## Plppr4 Phospholipid phosphatase-related protein type 4, Rattus norvegicus [Q7TMB7]

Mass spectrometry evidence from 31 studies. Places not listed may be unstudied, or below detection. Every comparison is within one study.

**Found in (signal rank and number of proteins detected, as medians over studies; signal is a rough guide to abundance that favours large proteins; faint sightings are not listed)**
hippocampus — no. 690 of 4400 (9 studies, middle half 670 to 1200)
lateral septum — no. 850 of 3800 (1 study)
medial prefrontal cortex — no. 1200 of 4500 (1 study)
cortical neurons — no. 1300 of 4700 (1 study)
medial amygdala — no. 1500 of 4500 (1 study)
nucleus accumbens — no. 2000 of 5900 (2 studies, 1500 to 2400)
cerebral cortex — no. 1800 of 3900 (1 study)
neocortex — no. 1700 of 3300 (1 study)
brain — no. 1900 of 3400 (4 studies, 1500 to 2100)
cerebellum molecular layer — no. 2600 of 5100 (1 study)
frontal cortex — no. 3300 of 5800 (2 studies)
cerebellar white matter — no. 3300 of 4900 (1 study)
spinal cord — no. 3700 of 6000 (2 studies, 2800 to 4700)
INS-1E cells — no. 7100 of 10000 (1 study)

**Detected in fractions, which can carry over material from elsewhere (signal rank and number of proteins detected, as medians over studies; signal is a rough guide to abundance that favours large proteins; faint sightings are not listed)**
hippocampus, synaptoneurosomes — no. 230 of 3800 (1 study)
cultured neurons, membranes — no. 400 of 2300 (1 study)
hippocampus, synaptosomes — no. 480 of 2100 (1 study)

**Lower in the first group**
Tbx18 transduction vs GFP transduction — neonatal rat ventricular myocytes in culture — 2.2-fold (n=5)

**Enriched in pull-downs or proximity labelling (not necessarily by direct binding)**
Lys63-ubiquitin pull-down vs control pull-down — pull-downs from primary rat cortical neuron cultures — 32-fold (n=3)

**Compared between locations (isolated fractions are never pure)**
synaptic vesicle fraction vs synaptosome fraction — Rattus norvegicus brain — 3-fold lower (n=3)